== Saccharomyces cerevisiae YGL242C (Ankyrin repeat-containing protein YGL242C) ==

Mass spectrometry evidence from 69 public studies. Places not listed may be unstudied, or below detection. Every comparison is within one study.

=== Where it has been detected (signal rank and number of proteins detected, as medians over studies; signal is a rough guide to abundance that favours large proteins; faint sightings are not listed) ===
  colonies | no. 200 of 2500 (1 study)
  cultured cells | no. 1000 of 3300 (63 studies, middle half 760 to 1300)
  meiotic cells | no. 1100 of 2600 (1 study)

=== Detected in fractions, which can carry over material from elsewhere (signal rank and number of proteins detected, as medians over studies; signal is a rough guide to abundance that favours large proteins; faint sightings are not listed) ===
  cultured cells, soluble fraction | no. 580 of 2700 (1 study)
  cultured cells, cytosol | no. 660 of 2600 (1 study)

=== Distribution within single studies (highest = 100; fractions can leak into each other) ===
  fractions of cultured cells: 50 kDa filter retentate 100, 30 kDa filter retentate 85, 100 kDa filter retentate 37
  fractions of cultured cells: cytosol 100, 12,000 g pellet 32, 3,000 g pellet 30, 6,000 g pellet 28, down to 78,000 g pellet 12

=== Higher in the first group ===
  tunicamycin (4 h) vs untreated — wild-type Saccharomyces cerevisiae cells grown in SCD medium — 1.6-fold (n=4)
  37 °C for 60 min vs 25 °C, Hsf1-depleted Msn2/4-deleted cells — Saccharomyces cerevisiae cells — 1.8-fold (n=3)
  UPF3 deletion vs wild type — Saccharomyces cerevisiae cells — 1.6-fold (n=4)
  desiccated and rehydrated soluble fraction vs total lysate — clarified lysate of Saccharomyces cerevisiae BY4742 cells from log-phase culture — 2.2-fold (n=3)
  2 ug/ml tunicamycin (3 h) vs untreated — whole-cell homogenate of Saccharomyces cerevisiae (strain SSY122) cells grown in SCD medium — 1.6-fold (n=3)
  prior heat shock vs no heat shock, 1 h glucose starvation — haploid Saccharomyces cerevisiae cells grown in SCD medium — 2.9-fold (n=4)
  37 °C vs 23 °C in wild type — mitochondria isolated from Saccharomyces cerevisiae YPH499 cells — 2-fold (n=4)

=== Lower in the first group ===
  Zeocin vs untreated, in arp8 deletion cells — whole-cell extract of alpha-factor G1-arrested Saccharomyces cerevisiae cells — 1.4-fold (n=3)
  tif51A-3 eIF5A mutant vs wild-type, both at 25°C — Saccharomyces cerevisiae BY4741 cells grown in YPD — 3.4-fold (n=3)
  ethanol vs glucose as carbon source, wild type — Saccharomyces cerevisiae cells — 2.1-fold (n=4)